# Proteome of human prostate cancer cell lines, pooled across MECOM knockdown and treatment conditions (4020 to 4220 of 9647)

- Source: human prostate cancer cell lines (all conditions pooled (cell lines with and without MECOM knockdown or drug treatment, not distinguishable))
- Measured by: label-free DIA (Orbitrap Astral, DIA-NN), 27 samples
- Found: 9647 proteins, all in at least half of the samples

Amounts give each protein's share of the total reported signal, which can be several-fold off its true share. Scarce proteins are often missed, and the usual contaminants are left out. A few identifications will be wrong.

4020. DDX19B, ATP-dependent RNA helicase DDX19B; 25 ppm
4021. KPNA1, Importin subunit alpha-5; 25 ppm
4022. ARMCX3, Armadillo repeat-containing X-linked protein 3; 25 ppm
4023. GTF2A2, Transcription initiation factor IIA subunit 2; 25 ppm
4024. PTP4A2, Protein tyrosine phosphatase type IVA 2; 25 ppm
4025. PIEZO1, Piezo-type mechanosensitive ion channel component 1; 24 ppm
4026. KIF13B, Kinesin-like protein KIF13B; 24 ppm
4027. SCAF11, Protein SCAF11; 24 ppm
4028. NRBP1, Nuclear receptor-binding protein; 24 ppm
4029. SELENOH, Selenoprotein H; 24 ppm
4030. ZBTB7B, Zinc finger and BTB domain-containing protein 7B; 24 ppm
4031. DHX8, ATP-dependent RNA helicase DHX8; 24 ppm
4032. ZC3H8, Zinc finger CCCH domain-containing protein 8; 24 ppm
4033. SPNS1, Protein spinster homolog 1; 24 ppm
4034. STEAP2, Metalloreductase STEAP2; 24 ppm, found in 20 of 27
4035. DENND10, DENN domain-containing protein 10; 24 ppm
4036. SUN1, SUN domain-containing protein 1; 24 ppm
4037. CYTH2, Cytohesin-2; 24 ppm
4038. POGK, Pogo transposable element with KRAB domain; 24 ppm
4039. SLC52A2, Solute carrier family 52, riboflavin transporter, member 2; 24 ppm
4040. PLEKHA5, Pleckstrin homology domain-containing family A member 5; 24 ppm
4041. EIF1AD, Probable RNA-binding protein EIF1AD; 24 ppm
4042. HSPB8, Heat shock protein beta-8; 24 ppm, found in 14 of 27
4043. NCAPD3, Condensin-2 complex subunit D3; 24 ppm
4044. LRRC57, Leucine-rich repeat-containing protein 57; 24 ppm
4045. NUDT16L1, Tudor-interacting repair regulator protein; 24 ppm
4046. SCGN, Secretagogin; 24 ppm
4047. APLP2, Amyloid beta precursor like protein 2; 24 ppm
4048. STXBP6, Syntaxin-binding protein 6; 24 ppm
4049. ACTR8, Actin-related protein 8; 24 ppm
4050. WASH6P, WAS protein family homolog 6; 24 ppm
4051. TOR1A, Torsin-1A; 24 ppm
4052. DNLZ, DNL-type zinc finger protein; 24 ppm
4053. INTS9, Integrator complex subunit 9; 24 ppm
4054. MON2, Protein MON2 homolog; 24 ppm
4055. PRPF39, Pre-mRNA-processing factor 39; 24 ppm
4056. CTDP1, RNA polymerase II subunit A C-terminal domain phosphatase; 24 ppm
4057. MTOR, Serine/threonine-protein kinase mTOR; 24 ppm
4058. PASK, PAS domain-containing serine/threonine-protein kinase; 24 ppm
4059. MTG2, Mitochondrial ribosome-associated GTPase 2; 24 ppm
4060. EPS8L1, Epidermal growth factor receptor kinase substrate 8-like protein 1; 24 ppm, found in 25 of 27
4061. EIF4G3, Eukaryotic translation initiation factor 4 gamma 3; 24 ppm
4062. KAT7, Histone acetyltransferase KAT7; 24 ppm
4063. FOCAD, Focadhesin; 24 ppm
4064. ANAPC4, Anaphase-promoting complex subunit 4; 24 ppm
4065. PIK3R2, Phosphatidylinositol 3-kinase regulatory subunit beta; 24 ppm
4066. PPM1F, Protein phosphatase 1F; 24 ppm
4067. MARCHF5, E3 ubiquitin-protein ligase MARCHF5; 24 ppm
4068. HMG20A, High mobility group protein 20A; 24 ppm
4069. MEX3D, RNA-binding protein MEX3D; 24 ppm
4070. ETV6, Transcription factor ETV6; 24 ppm
4071. RNF113A, E3 ubiquitin-protein ligase RNF113A; 24 ppm
4072. SPEN, Msx2-interacting protein; 24 ppm
4073. HMG20B, SWI/SNF-related matrix-associated actin-dependent regulator of chromatin subfamily E member 1-related; 24 ppm
4074. GHDC, GH3 domain-containing protein; 24 ppm
4075. SHPRH, E3 ubiquitin-protein ligase SHPRH; 24 ppm
4076. Q6ZSR9, Uncharacterized protein FLJ45252; 24 ppm
4077. TTC38, Tetratricopeptide repeat protein 38; 24 ppm
4078. GAN, Gigaxonin; 24 ppm
4079. TMT1B, Thiol S-methyltransferase TMT1B; 24 ppm
4080. AMDHD2, N-acetylglucosamine-6-phosphate deacetylase; 24 ppm
4081. RABL2B, Rab-like protein 2B; 24 ppm
4082. AEBP2, Zinc finger protein AEBP2; 24 ppm
4083. ALAD, Delta-aminolevulinic acid dehydratase; 24 ppm
4084. MNAT1, CDK-activating kinase assembly factor MAT1; 24 ppm
4085. PNPLA6, Patatin-like phospholipase domain-containing protein 6; 24 ppm
4086. HACL1, 2-hydroxyacyl-CoA lyase 1; 24 ppm
4087. NKAP, NF-kappa-B-activating protein; 24 ppm
4088. HOXB13, Homeobox protein Hox-B13; 24 ppm
4089. NSMCE1, Non-structural maintenance of chromosomes element 1 homolog; 24 ppm
4090. MMAA, Methylmalonic aciduria type A protein, mitochondrial; 24 ppm
4091. RWDD4, RWD domain-containing protein 4; 24 ppm
4092. NAA30, N-alpha-acetyltransferase 30; 24 ppm
4093. MGAT5, Alpha-1,6-mannosylglycoprotein 6-beta-N-acetylglucosaminyltransferase A; 24 ppm
4094. NCKIPSD, NCK-interacting protein with SH3 domain; 24 ppm
4095. TRIM33, E3 ubiquitin-protein ligase TRIM33; 24 ppm
4096. HECTD3, E3 ubiquitin-protein ligase HECTD3; 24 ppm
4097. ANKRD28, Serine/threonine-protein phosphatase 6 regulatory ankyrin repeat subunit A; 24 ppm
4098. RRN3, RNA polymerase I-specific transcription initiation factor RRN3; 24 ppm
4099. MALSU1, Mitochondrial assembly of ribosomal large subunit protein 1; 24 ppm
4100. CAAP1, Caspase activity and apoptosis inhibitor 1; 24 ppm
4101. ITGA6, Integrin alpha-6; 24 ppm
4102. JTB, Protein JTB; 24 ppm
4103. EPS15, Epidermal growth factor receptor substrate 15; 24 ppm
4104. ITCH, E3 ubiquitin-protein ligase Itchy homolog; 24 ppm
4105. TUBB2B, Tubulin beta-2B chain; 24 ppm, found in 18 of 27
4106. AURKB, Aurora kinase B; 24 ppm
4107. IREB2, Iron-responsive element-binding protein 2; 24 ppm
4108. KIFC1, Kinesin-like protein KIFC1; 24 ppm
4109. VPS18, Vacuolar protein sorting-associated protein 18 homolog; 24 ppm
4110. PYGL, Glycogen phosphorylase, liver form; 24 ppm
4111. PDK1, [Pyruvate dehydrogenase (acetyl-transferring)] kinase isozyme 1, mitochondrial; 24 ppm
4112. CD99, CD99 antigen; 24 ppm
4113. COX19, Cytochrome c oxidase assembly protein COX19; 24 ppm
4114. DAD1, Dolichyl-diphosphooligosaccharide--protein glycosyltransferase subunit DAD1; 24 ppm
4115. QSOX1, Sulfhydryl oxidase 1; 24 ppm
4116. IRAK4, Interleukin-1 receptor-associated kinase 4; 24 ppm
4117. SLC30A9, Proton-coupled zinc antiporter SLC30A9, mitochondrial; 24 ppm
4118. SMYD3, Histone-lysine N-methyltransferase SMYD3; 24 ppm
4119. MDP1, Magnesium-dependent phosphatase 1; 24 ppm
4120. ZNF830, Zinc finger protein 830; 24 ppm
4121. PGM2L1, Glucose 1,6-bisphosphate synthase; 24 ppm
4122. PLEKHA7, Pleckstrin homology domain-containing family A member 7; 24 ppm
4123. ZNF428, Zinc finger protein 428; 24 ppm
4124. EIF4ENIF1, Eukaryotic translation initiation factor 4E transporter; 23 ppm
4125. PEX1, Peroxisomal ATPase PEX1; 23 ppm
4126. SPIN1, Spindlin-1; 23 ppm
4127. COQ3, Ubiquinone biosynthesis O-methyltransferase, mitochondrial; 23 ppm
4128. IER5, Immediate early response gene 5 protein; 23 ppm, found in 20 of 27
4129. TACC3, Transforming acidic coiled-coil-containing protein 3; 23 ppm
4130. PRSS8, Prostasin; 23 ppm
4131. RETREG3, Reticulophagy regulator 3; 23 ppm
4132. RNF181, E3 ubiquitin-protein ligase RNF181; 23 ppm
4133. IGFBP2, Insulin-like growth factor-binding protein 2; 23 ppm, found in 26 of 27
4134. OARD1, ADP-ribose glycohydrolase OARD1; 23 ppm
4135. LPGAT1, Acyl-CoA:lysophosphatidylglycerol acyltransferase 1; 23 ppm
4136. MAP3K4, Mitogen-activated protein kinase kinase kinase 4; 23 ppm
4137. ZNHIT6, Box C/D snoRNA protein 1; 23 ppm
4138. SCAF1, Splicing factor, arginine/serine-rich 19; 23 ppm
4139. PRKD1, Serine/threonine-protein kinase D1; 23 ppm
4140. ALG8, Dolichyl pyrophosphate Glc1Man9GlcNAc2 alpha-1,3-glucosyltransferase; 23 ppm
4141. PDRG1, p53 and DNA damage-regulated protein 1; 23 ppm
4142. TRABD, TraB domain-containing protein; 23 ppm
4143. MT-ND1, NADH-ubiquinone oxidoreductase chain 1; 23 ppm
4144. WDR13, WD repeat-containing protein 13; 23 ppm
4145. MASTL, Serine/threonine-protein kinase greatwall; 23 ppm
4146. P3H1, Prolyl 3-hydroxylase 1; 23 ppm
4147. PTRHD1, Putative peptidyl-tRNA hydrolase PTRHD1; 23 ppm
4148. ECHDC2, Enoyl-CoA hydratase domain-containing protein 2, mitochondrial; 23 ppm
4149. APOBEC3B, DNA dC->dU-editing enzyme APOBEC-3B; 23 ppm
4150. POC1B, POC1 centriolar protein homolog B; 23 ppm, found in 26 of 27
4151. MICAL1, [F-actin]-monooxygenase MICAL1; 23 ppm
4152. DHX57, Putative ATP-dependent RNA helicase DHX57; 23 ppm
4153. ASCC1, Activating signal cointegrator 1 complex subunit 1; 23 ppm
4154. GLIPR2, Golgi-associated plant pathogenesis-related protein 1; 23 ppm
4155. ZCRB1, Zinc finger CCHC-type and RNA-binding motif-containing protein 1; 23 ppm
4156. TRIM4, E3 ubiquitin-protein ligase TRIM4; 23 ppm
4157. RBM15B, Putative RNA-binding protein 15B; 23 ppm
4158. INF2, Inverted formin-2; 23 ppm
4159. CERT1, Ceramide transfer protein; 23 ppm
4160. SUGP1, SURP and G-patch domain-containing protein 1; 23 ppm
4161. TRIP4, Activating signal cointegrator 1; 23 ppm
4162. NT5C3B, 7-methylguanosine phosphate-specific 5'-nucleotidase; 23 ppm
4163. CAPG, Macrophage-capping protein; 23 ppm
4164. CHUK, Inhibitor of nuclear factor kappa-B kinase subunit alpha; 23 ppm
4165. RASA1, Ras GTPase-activating protein 1; 23 ppm
4166. DLGAP5, Disks large-associated protein 5; 23 ppm
4167. MEF2D, Myocyte-specific enhancer factor 2D; 23 ppm
4168. CNOT10, CCR4-NOT transcription complex subunit 10; 23 ppm
4169. CMC1, COX assembly mitochondrial protein homolog; 23 ppm
4170. WDR37, WD repeat-containing protein 37; 23 ppm
4171. DICER1, Endoribonuclease Dicer; 23 ppm
4172. TRIAP1, TP53-regulated inhibitor of apoptosis 1; 23 ppm
4173. TXLNG, Gamma-taxilin; 23 ppm
4174. DVL2, Segment polarity protein dishevelled homolog DVL-2; 23 ppm
4175. ARHGAP18, Rho GTPase-activating protein 18; 23 ppm
4176. NLRP2, NACHT, LRR and PYD domains-containing protein 2; 23 ppm, found in 22 of 27
4177. ZNF706, Zinc finger protein 706; 23 ppm
4178. CISD3, CDGSH iron-sulfur domain-containing protein 3, mitochondrial; 23 ppm
4179. KLC4, Kinesin light chain 4; 23 ppm
4180. MPLKIP, M-phase-specific PLK1-interacting protein; 23 ppm
4181. PNPLA8, Calcium-independent phospholipase A2-gamma; 23 ppm
4182. SSBP3, Single-stranded DNA-binding protein 3; 23 ppm
4183. SMAD4, Mothers against decapentaplegic homolog 4; 23 ppm
4184. PWWP2A, PWWP domain-containing protein 2A; 23 ppm
4185. NOL8, Nucleolar protein 8; 23 ppm
4186. NAB2, NGFI-A-binding protein 2; 23 ppm
4187. WBP4, WW domain-binding protein 4; 23 ppm
4188. TTC5, Tetratricopeptide repeat protein 5; 23 ppm
4189. TMEM192, Transmembrane protein 192; 23 ppm
4190. C2orf49, Ashwin; 23 ppm
4191. CLPTM1, Putative lipid scramblase CLPTM1; 23 ppm, found in 19 of 27
4192. SC5D, Lathosterol oxidase; 23 ppm
4193. ARMC8, Armadillo repeat-containing protein 8; 23 ppm
4194. URB2, Unhealthy ribosome biogenesis protein 2 homolog; 23 ppm
4195. NDRG2, Protein NDRG2; 23 ppm
4196. WIPI2, WD repeat domain phosphoinositide-interacting protein 2; 23 ppm
4197. CHURC1, Protein Churchill; 23 ppm
4198. USP36, Ubiquitin carboxyl-terminal hydrolase 36; 23 ppm
4199. THTPA, Thiamine-triphosphatase; 23 ppm
4200. RBMXL2, RNA-binding motif protein, X-linked-like-2; 23 ppm, found in 23 of 27
4201. RANBP9, Ran-binding protein 9; 23 ppm
4202. QPCTL, Glutaminyl-peptide cyclotransferase-like protein; 23 ppm
4203. RBBP6, E3 ubiquitin-protein ligase RBBP6; 23 ppm
4204. PKP2, Plakophilin-2; 23 ppm
4205. SLC25A40, Mitochondrial glutathione transporter SLC25A40; 23 ppm
4206. MYO5C, Unconventional myosin-Vc; 23 ppm
4207. PCIF1, mRNA (2'-O-methyladenosine-N(6)-)-methyltransferase; 23 ppm
4208. PHF10, PHD finger protein 10; 23 ppm
4209. RFT1, Man(5)GlcNAc(2)-PP-dolichol translocation protein RFT1; 23 ppm
4210. MYO18A, Unconventional myosin-XVIIIa; 23 ppm
4211. MED20, Mediator of RNA polymerase II transcription subunit 20; 23 ppm
4212. MAP4K5, Mitogen-activated protein kinase kinase kinase kinase 5; 23 ppm
4213. NXN, Nucleoredoxin; 23 ppm
4214. BIRC6, Dual E2 ubiquitin-conjugating enzyme/E3 ubiquitin-protein ligase BIRC6; 23 ppm
4215. COX16, Cytochrome c oxidase assembly protein COX16 homolog, mitochondrial; 23 ppm
4216. MRPS18C, Small ribosomal subunit protein bS18m; 22 ppm
4217. CADM4, Cell adhesion molecule 4; 22 ppm
4218. COG7, Conserved oligomeric Golgi complex subunit 7; 22 ppm
4219. C5orf24, UPF0461 protein C5orf24; 22 ppm
4220. MTFR1L, Mitochondrial fission regulator 1-like; 22 ppm